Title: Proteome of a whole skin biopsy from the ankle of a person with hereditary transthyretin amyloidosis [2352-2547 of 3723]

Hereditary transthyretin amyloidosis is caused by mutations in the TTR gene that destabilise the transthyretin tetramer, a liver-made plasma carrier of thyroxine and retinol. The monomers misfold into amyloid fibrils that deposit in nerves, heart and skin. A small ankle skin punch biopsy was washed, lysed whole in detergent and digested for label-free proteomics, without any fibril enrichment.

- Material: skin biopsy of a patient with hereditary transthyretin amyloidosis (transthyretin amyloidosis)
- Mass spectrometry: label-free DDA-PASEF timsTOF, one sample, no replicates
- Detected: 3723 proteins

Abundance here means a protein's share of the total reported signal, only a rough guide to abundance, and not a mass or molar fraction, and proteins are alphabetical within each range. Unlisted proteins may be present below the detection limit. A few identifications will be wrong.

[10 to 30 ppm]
- ACAP2
- ACOT13
- ACSF2
- ADA
- ADAM10
- AFDN
- AGO1
- AKAP8
- ANO10
- AP2S1
- BCHE
- BRAT1
- C6orf132
- CC2D1A
- CHAMP1
- CHP1
- CISD2
- CLASP2
- CMBL
- COL6A5
- COL8A2
- COX17
- CPOX
- CPSF7
- CRLF3
- CRYM
- CSRP2
- CTBP1
- CTBS
- CTNNBL1
- CTSK
- DAZAP1
- DCTN6
- DIABLO
- DIS3
- DNAJC7
- DNAJC9
- DPM1
- DSC2
- EEF1E1
- EEF2K
- EIF2AK2
- EIF2B5
- ENPP1
- ENSA
- EPB41
- EPHB3
- EPM2AIP1
- ERI3
- ERLIN1
- EXOC1
- FAM3C
- FAM83B
- FBXO3
- FERMT1
- FIS1
- FNBP1
- FXR1
- GAMT
- GATD1
- GBP2
- GCHFR
- GLIPR2
- GPR89A
- HDGFL3
- HIP1R
- HLA-DPA1
- HSP90AB4P
- HYI
- IBA57
- IFIT1
- IGKV1-39
- IGKV2-24
- IGKV3-7
- IPO4
- IST1
- KIAA1217
- KLC1
- KLF4
- KLK10
- KRT31
- L1CAM
- LEMD3
- LLGL1
- LLGL2
- LRRC57
- LRRN4CL
- LTF
- LYPLAL1
- MAN2A1
- MAN2B1
- MAN2C1
- MAP2K4
- MBLAC2
- MCCC2
- MCM7
- ME2
- MFN2
- MGMT
- MMRN2
- MMS19
- MNDA
- MOB1B
- MT-ND1
- MTREX
- MTX1
- MXRA5
- MYDGF
- MYO1E
- NAA50
- NAPG
- NCALD
- NCLN
- NDUFA12
- NDUFB10
- NDUFS5
- NENF
- NEU2
- NHERF1
- NIPSNAP1
- NPTN
- NSDHL
- NUBP1
- PAFAH1B3
- PAIP1
- PCYT2
- PDCD10
- PDIA5
- PDK1
- PDPR
- PFN2
- PHLDB1
- PLEC
- PLPBP
- POFUT1
- PPM1G
- PPP2CA
- PPP4C
- PRRC2C
- PSIP1
- PSMB6
- PTBP3
- PTGES2
- PTRH2
- PXN
- PYM1
- RAB35
- RAB3GAP2
- RAB5A
- RAB9A
- RABGGTA
- RANBP3
- RAP2B
- RHOC
- RHOT2
- RIPK1
- RPL29
- SBF1
- SEC16A
- SELENOF
- SF1
- SF3A2
- SLC44A2
- SMAP2
- SMARCC2
- SMTN
- SNX12
- SRRT
- SSH3
- STARD10
- STARD5
- STING1
- STK38
- STK4
- STX12
- STX7
- SYAP1
- SYNE3
- TATDN1
- TBCB
- TBL2
- THEM5
- TIAL1
- TIMM50
- TOMM40
- TPM1
- TRIP10
- TRMT112
- TUBG1
- UMPS
- WASHC2A
- WDR11
- WDR47
- YBX1
- ZC3H14
- ZMPSTE24